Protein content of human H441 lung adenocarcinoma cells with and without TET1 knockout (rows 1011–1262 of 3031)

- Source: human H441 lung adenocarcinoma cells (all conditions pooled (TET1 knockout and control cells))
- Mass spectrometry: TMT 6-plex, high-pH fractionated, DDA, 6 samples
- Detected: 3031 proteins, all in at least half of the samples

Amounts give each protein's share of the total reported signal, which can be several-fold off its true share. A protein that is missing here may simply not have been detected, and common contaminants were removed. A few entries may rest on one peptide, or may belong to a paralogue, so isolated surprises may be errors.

symbol,protein_name,abundance (ppm),found_in
WDR12,Ribosome biogenesis protein WDR12,100,6/6
MFSD1,Lysosomal dipeptide transporter MFSD1,100,6/6
TOMM40,Mitochondrial import receptor subunit TOM40 homolog,100,6/6
COPB2,Coatomer subunit beta',100,6/6
PSMC5,26S proteasome regulatory subunit 8,100,6/6
SLC34A2,Sodium-dependent phosphate transport protein 2B,100,6/6
HSD17B12,Very-long-chain 3-oxoacyl-CoA reductase,100,6/6
GALNT2,Polypeptide N-acetylgalactosaminyltransferase 2,100,6/6
GNS,N-acetylglucosamine-6-sulfatase,100,6/6
MYADM,Myeloid-associated differentiation marker,100,6/6
LETM1,Mitochondrial proton/calcium exchanger protein,100,6/6
PRPF31,U4/U6 small nuclear ribonucleoprotein Prp31,100,6/6
ADGRF1,Adhesion G-protein coupled receptor F1,100,6/6
ASAH1,Acid ceramidase,100,6/6
GATD3B,,100,6/6
PCNA,Proliferating cell nuclear antigen,100,6/6
MBOAT2,Membrane-bound glycerophospholipid O-acyltransferase 2,100,6/6
LARP1,La-related protein 1,100,6/6
ATP5MG,"ATP synthase F(0) complex subunit g, mitochondrial",100,6/6
RAP2B,Ras-related protein Rap-2b,100,6/6
VPS35,Vacuolar protein sorting-associated protein 35,100,6/6
SYVN1,E3 ubiquitin-protein ligase synoviolin,100,6/6
MEPCE,7SK snRNA methylphosphate capping enzyme,100,6/6
EIF4B,Eukaryotic translation initiation factor 4B,100,6/6
TGOLN2,Trans-Golgi network integral membrane protein 2,99,6/6
EIF3CL,Eukaryotic translation initiation factor 3 subunit C-like protein,99,6/6
PSMB4,Proteasome subunit beta type-4,99,6/6
HNRNPUL1,Heterogeneous nuclear ribonucleoprotein U-like protein 1,99,6/6
ITGA2,Integrin alpha-2,99,6/6
ERGIC3,Endoplasmic reticulum-Golgi intermediate compartment protein 3,99,6/6
GLRX5,"Glutaredoxin-related protein 5, mitochondrial",98,6/6
EIF3E,Eukaryotic translation initiation factor 3 subunit E,98,6/6
IDH3A,"Isocitrate dehydrogenase [NAD] subunit alpha, mitochondrial",98,6/6
HACD3,Very-long-chain (3R)-3-hydroxyacyl-CoA dehydratase 3,98,6/6
TIMM8B,Mitochondrial import inner membrane translocase subunit Tim8 B,98,6/6
PAICS,Bifunctional phosphoribosylaminoimidazole carboxylase/phosphoribosylaminoimidazole succinocarboxamide synthetase,98,6/6
POLDIP3,Polymerase delta-interacting protein 3,98,6/6
AKR1B1,Aldo-keto reductase family 1 member B1,98,6/6
FOXP1,Forkhead box protein P1,98,6/6
PABPC4,Polyadenylate-binding protein 4,98,6/6
MRPL2,Large ribosomal subunit protein uL2m,98,6/6
FUT8,"Alpha-(1,6)-fucosyltransferase",97,6/6
KDM1A,Lysine-specific histone demethylase 1A,97,6/6
ACOT13,Acyl-coenzyme A thioesterase 13,97,6/6
MRPL53,Large ribosomal subunit protein mL53,97,6/6
SEC61A1,Protein transport protein Sec61 subunit alpha isoform 1,97,6/6
USP9X,Ubiquitin carboxyl-terminal hydrolase 9X,97,6/6
ABHD10,"Palmitoyl-protein thioesterase ABHD10, mitochondrial",96,6/6
REXO2,"Oligoribonuclease, mitochondrial",95,6/6
MRPL3,Large ribosomal subunit protein uL3m,95,6/6
MTHFD1L,"Monofunctional C1-tetrahydrofolate synthase, mitochondrial",95,6/6
POLDIP2,Polymerase delta-interacting protein 2,95,6/6
RPS24,Small ribosomal subunit protein eS24,95,6/6
SAMM50,Sorting and assembly machinery component 50 homolog,95,6/6
BCAP29,B-cell receptor-associated protein 29,94,6/6
MRPS22,Small ribosomal subunit protein mS22,94,6/6
GNA11,Guanine nucleotide-binding protein subunit alpha-11,94,6/6
ANXA5,Annexin A5,94,6/6
ETV2,ETS translocation variant 2,94,6/6
YBX3,Y-box-binding protein 3,94,6/6
ATP6V0D1,V-type proton ATPase subunit d 1,94,6/6
TES,Testin,94,6/6
B3GNT6,"Acetylgalactosaminyl-O-glycosyl-glycoprotein beta-1,3-N-acetylglucosaminyltransferase",94,6/6
RAD21,Double-strand-break repair protein rad21 homolog,93,6/6
SLTM,SAFB-like transcription modulator,93,6/6
RAB13,Ras-related protein Rab-13,93,6/6
CAPN1,Calpain-1 catalytic subunit,93,6/6
AP1M2,AP-1 complex subunit mu-2,93,6/6
PRPF4,U4/U6 small nuclear ribonucleoprotein Prp4,93,6/6
IVD,"Isovaleryl-CoA dehydrogenase, mitochondrial",92,6/6
NUP160,Nuclear pore complex protein Nup160,92,6/6
PWP2,Periodic tryptophan protein 2 homolog,91,6/6
FUBP3,Far upstream element-binding protein 3,91,6/6
TRIM25,E3 ubiquitin/ISG15 ligase TRIM25,91,6/6
VARS1,Valine--tRNA ligase,91,6/6
GAA,Lysosomal alpha-glucosidase,91,6/6
RHEB,GTP-binding protein Rheb,91,6/6
VMA21,Vacuolar ATPase assembly integral membrane protein VMA21,91,6/6
PPIL1,Peptidyl-prolyl cis-trans isomerase-like 1,91,6/6
TBL3,Transducin beta-like protein 3,91,6/6
SURF4,Surfeit locus protein 4,91,6/6
CTNNBL1,Beta-catenin-like protein 1,91,6/6
MTCH1,Mitochondrial carrier homolog 1,91,6/6
RAB3D,Ras-related protein Rab-3D,91,6/6
NDUFS3,"NADH dehydrogenase [ubiquinone] iron-sulfur protein 3, mitochondrial",90,6/6
NUP98,Nuclear pore complex protein Nup98-Nup96,90,6/6
CPT2,"Carnitine O-palmitoyltransferase 2, mitochondrial",90,6/6
ARCN1,Coatomer subunit delta,90,6/6
RPS8,Small ribosomal subunit protein eS8,89,6/6
EIF6,Eukaryotic translation initiation factor 6,89,6/6
TSPAN3,Tetraspanin-3,89,6/6
MTHFD2,"Bifunctional methylenetetrahydrofolate dehydrogenase/cyclohydrolase, mitochondrial",89,6/6
PFKP,"ATP-dependent 6-phosphofructokinase, platelet type",89,6/6
NOL11,Nucleolar protein 11,89,6/6
ADAM9,Disintegrin and metalloproteinase domain-containing protein 9,89,6/6
CDC37,Hsp90 co-chaperone Cdc37,89,6/6
RPRD1B,Regulation of nuclear pre-mRNA domain-containing protein 1B,88,6/6
SPATS2L,SPATS2-like protein,88,6/6
SEC62,Translocation protein SEC62,88,6/6
GNA13,Guanine nucleotide-binding protein subunit alpha-13,87,6/6
RAB21,Ras-related protein Rab-21,87,6/6
CGN,Cingulin,87,6/6
ATP2B1,Plasma membrane calcium-transporting ATPase 1,87,6/6
EMC2,ER membrane protein complex subunit 2,87,6/6
MAN2A1,Alpha-mannosidase 2,86,6/6
EGFR,Epidermal growth factor receptor,86,6/6
PDLIM1,PDZ and LIM domain protein 1,86,6/6
DDX27,Probable ATP-dependent RNA helicase DDX27,86,6/6
LAMTOR2,Ragulator complex protein LAMTOR2,86,6/6
NDUFA10,"NADH dehydrogenase [ubiquinone] 1 alpha subcomplex subunit 10, mitochondrial",86,6/6
ATL2,Atlastin-2,86,6/6
BOP1,Ribosome biogenesis protein BOP1,85,6/6
BZW1,eIF5-mimic protein 2,85,6/6
SNRPF,Small nuclear ribonucleoprotein F,85,6/6
SAFB2,Scaffold attachment factor B2,84,6/6
KPNA4,Importin subunit alpha-3,84,6/6
UTP15,U3 small nucleolar RNA-associated protein 15 homolog,84,6/6
FARSB,Phenylalanine--tRNA ligase beta subunit,84,6/6
CTBP2,C-terminal-binding protein 2,84,6/6
CAPZA1,F-actin-capping protein subunit alpha-1,83,6/6
IPO5,Importin-5,83,6/6
HMGB1,High mobility group protein B1,83,6/6
CUX1,Homeobox protein cut-like 1,83,6/6
CAMK2D,Calcium/calmodulin-dependent protein kinase type II subunit delta,83,6/6
ZNF185,Zinc finger protein 185,83,6/6
NUP88,Nuclear pore complex protein Nup88,83,6/6
GNL3,Guanine nucleotide-binding protein-like 3,83,6/6
UTRN,Utrophin,83,6/6
SOAT1,Sterol O-acyltransferase 1,82,6/6
MANF,Mesencephalic astrocyte-derived neurotrophic factor,82,6/6
CD151,CD151 antigen,82,6/6
IMUP,Immortalization up-regulated protein,82,6/6
TMEM97,Sigma intracellular receptor 2,82,6/6
SNTB1,Beta-1-syntrophin,82,6/6
APLP2,Amyloid beta precursor like protein 2,81,6/6
NOC2L,Nucleolar complex protein 2 homolog,81,6/6
TM9SF3,Transmembrane 9 superfamily member 3,81,6/6
GARS1,Glycine--tRNA ligase,81,6/6
ADAM10,Disintegrin and metalloproteinase domain-containing protein 10,80,6/6
NPC1,NPC intracellular cholesterol transporter 1,80,6/6
HARS1,"Histidine--tRNA ligase, cytoplasmic",80,6/6
TMOD3,Tropomodulin-3,80,6/6
ERMP1,Endoplasmic reticulum metallopeptidase 1,80,6/6
ARPC4,Actin-related protein 2/3 complex subunit 4,80,6/6
ARPC5,Actin-related protein 2/3 complex subunit 5,80,6/6
SNRPC,U1 small nuclear ribonucleoprotein C,79,6/6
NUP205,Nuclear pore complex protein Nup205,79,6/6
PICALM,Phosphatidylinositol-binding clathrin assembly protein,79,6/6
RPL38,Large ribosomal subunit protein eL38,79,6/6
TCP1,T-complex protein 1 subunit alpha,79,6/6
HSDL2,Hydroxysteroid dehydrogenase-like protein 2,79,6/6
NDUFB8,"NADH dehydrogenase [ubiquinone] 1 beta subcomplex subunit 8, mitochondrial",79,6/6
NSA2,Ribosome biogenesis protein NSA2 homolog,78,6/6
EREG,Proepiregulin,78,6/6
RRP9,U3 small nucleolar RNA-interacting protein 2,78,6/6
NFS1,Cysteine desulfurase,78,6/6
TMEM214,Transmembrane protein 214,77,6/6
ALDH6A1,"Methylmalonate-semialdehyde/malonate-semialdehyde dehydrogenase [acylating], mitochondrial",77,6/6
TM9SF2,Transmembrane 9 superfamily member 2,77,6/6
AKR1A1,Aldo-keto reductase family 1 member A1,77,6/6
NAT10,RNA cytidine acetyltransferase,77,6/6
HTATSF1,17S U2 SnRNP complex component HTATSF1,77,6/6
PRP4K,Serine/threonine-protein kinase PRP4 homolog,77,6/6
RMDN1,Regulator of microtubule dynamics protein 1,77,6/6
PRRC1,Protein PRRC1,77,6/6
RALA,Ras-related protein Ral-A,76,6/6
CHMP5,Charged multivesicular body protein 5,76,6/6
SLC38A10,Solute carrier family 38 member 10,76,6/6
LUC7L3,Luc7-like protein 3,76,6/6
SUB1,Activated RNA polymerase II transcriptional coactivator p15,76,6/6
RPL35,Large ribosomal subunit protein uL29,75,6/6
SEC23A,Protein transport protein Sec23A,75,6/6
CHAMP1,Chromosome alignment-maintaining phosphoprotein 1,75,6/6
STAG2,Cohesin subunit SA-2,75,6/6
PRKAR2A,cAMP-dependent protein kinase type II-alpha regulatory subunit,75,6/6
RFC5,Replication factor C subunit 5,75,6/6
ITGAV,Integrin alpha-V,75,6/6
ATIC,Bifunctional purine biosynthesis protein ATIC,75,6/6
TRMT10C,tRNA methyltransferase 10 homolog C,75,6/6
P4HA1,Prolyl 4-hydroxylase subunit alpha-1,75,6/6
RBM12B,RNA-binding protein 12B,75,6/6
ATP6V1A,V-type proton ATPase catalytic subunit A,75,6/6
ABCD3,ATP-binding cassette sub-family D member 3,74,6/6
RBM17,Splicing factor 45,74,6/6
PSIP1,PC4 and SFRS1-interacting protein,74,6/6
CPSF1,Cleavage and polyadenylation specificity factor subunit 1,74,6/6
HEXB,Beta-hexosaminidase subunit beta,74,6/6
TGFBI,Transforming growth factor-beta-induced protein ig-h3,73,6/6
MRPL38,Large ribosomal subunit protein mL38,73,6/6
H2BC11,Histone H2B type 1-J,73,6/6
SCCPDH,Saccharopine dehydrogenase-like oxidoreductase,73,6/6
PSMD8,26S proteasome non-ATPase regulatory subunit 8,73,6/6
WDR3,WD repeat-containing protein 3,73,6/6
CTH,Cystathionine gamma-lyase,73,6/6
TUBB4B,Tubulin beta-4B chain,73,6/6
FAM120A,Constitutive coactivator of PPAR-gamma-like protein 1,73,6/6
EIF3B,Eukaryotic translation initiation factor 3 subunit B,73,6/6
NUP54,Nucleoporin p54,72,6/6
FKBP8,Peptidyl-prolyl cis-trans isomerase FKBP8,72,6/6
PML,Protein PML,72,6/6
TPD52L2,Tumor protein D54,72,6/6
NDUFS6,"NADH dehydrogenase [ubiquinone] iron-sulfur protein 6, mitochondrial",72,3/6
FOLR1,Folate receptor alpha,72,6/6
RABL3,Rab-like protein 3,72,6/6
MYO1B,Unconventional myosin-Ib,72,6/6
M6PR,Cation-dependent mannose-6-phosphate receptor,72,6/6
NDUFC2,NADH dehydrogenase [ubiquinone] 1 subunit C2,72,6/6
MRPL58,Large ribosomal subunit protein mL62,72,6/6
EIF3L,Eukaryotic translation initiation factor 3 subunit L,71,6/6
SCAF4,SR-related and CTD-associated factor 4,71,6/6
SRP54,Signal recognition particle subunit SRP54,71,6/6
TBL1XR1,F-box-like/WD repeat-containing protein TBL1XR1,71,6/6
ADPGK,ADP-dependent glucokinase,71,6/6
NUP85,Nuclear pore complex protein Nup85,71,6/6
MRPL47,Large ribosomal subunit protein uL29m,71,6/6
DYNC1H1,Cytoplasmic dynein 1 heavy chain 1,71,6/6
TM9SF4,Transmembrane 9 superfamily member 4,71,6/6
ADGRE5,Adhesion G protein-coupled receptor E5,71,6/6
PNP,Purine nucleoside phosphorylase,71,6/6
ENDOD1,Endonuclease domain-containing 1 protein,70,6/6
GTF3C4,General transcription factor 3C polypeptide 4,70,6/6
PSMB6,Proteasome subunit beta type-6,70,6/6
THOC7,THO complex subunit 7,70,6/6
THEM6,Protein THEM6,70,6/6
AKAP8,A-kinase anchor protein 8,69,6/6
MRPL39,Large ribosomal subunit protein mL39,69,6/6
MGST2,Microsomal glutathione S-transferase 2,69,6/6
MT-ATP6,ATP synthase F(0) complex subunit a,69,6/6
RRAS,Ras-related protein R-Ras,69,6/6
KIF2A,Kinesin-like protein KIF2A,69,6/6
NUDC,Nuclear migration protein nudC,69,6/6
MRPL24,Large ribosomal subunit protein uL24m,68,6/6
COX14,Cytochrome c oxidase assembly protein COX14,68,6/6
MYDGF,Myeloid-derived growth factor,68,6/6
RBM47,RNA-binding protein 47,67,6/6
PDCD6IP,Programmed cell death 6-interacting protein,67,6/6
DHCR7,7-dehydrocholesterol reductase,67,6/6
NDUFAF2,NADH dehydrogenase [ubiquinone] 1 alpha subcomplex assembly factor 2,67,6/6
PKP2,Plakophilin-2,67,6/6
NUP155,Nuclear pore complex protein Nup155,66,6/6
PDHB,"Pyruvate dehydrogenase E1 component subunit beta, mitochondrial",66,6/6
NDUFB11,"NADH dehydrogenase [ubiquinone] 1 beta subcomplex subunit 11, mitochondrial",66,6/6
RCN2,Reticulocalbin-2,66,6/6
STK26,Serine/threonine-protein kinase 26,66,6/6
STX18,Syntaxin-18,66,6/6
EPHA2,Ephrin type-A receptor 2,66,6/6
NKX2-1,Homeobox protein Nkx-2.1,66,6/6
TMEM245,Transmembrane protein 245,65,6/6
ARHGDIA,Rho GDP-dissociation inhibitor 1,65,6/6
NARS1,"Asparagine--tRNA ligase, cytoplasmic",65,6/6
WBP11,WW domain-binding protein 11,65,6/6
METAP1,Methionine aminopeptidase 1,65,6/6